## CEP135 Uncharacterized protein, Gallus gallus

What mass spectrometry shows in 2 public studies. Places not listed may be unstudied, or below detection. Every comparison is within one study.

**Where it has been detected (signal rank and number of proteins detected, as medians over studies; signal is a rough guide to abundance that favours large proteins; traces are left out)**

DT40 cells — no. 2500 of 6100 (1 study)
chondrogenic micromass culture — no. 2700 of 5900 (1 study)

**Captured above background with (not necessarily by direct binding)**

anti-GFP pull-down of PCM1-GFP vs IgG control pull-down — pull-downs of centriolar satellites from sucrose gradient fractions of chicken DT40 cells expressing PCM1-GFP — 16-fold (n=5)
anti-GFP pull-down of PCM1-GFP vs IgG control pull-down, in STIL knockout cells — pull-downs of centriolar satellites from sucrose gradient fractions of chicken STIL knockout DT40 cells expressing PCM1-GFP — quantified only in anti-GFP PCM1 (n=4)
anti-GFP pull-down of PCM1-GFP vs IgG control pull-down, in CEP152 knockout cells — pull-downs of centriolar satellites from sucrose gradient fractions of chicken CEP152 knockout DT40 cells expressing PCM1-GFP — 77-fold (n=3)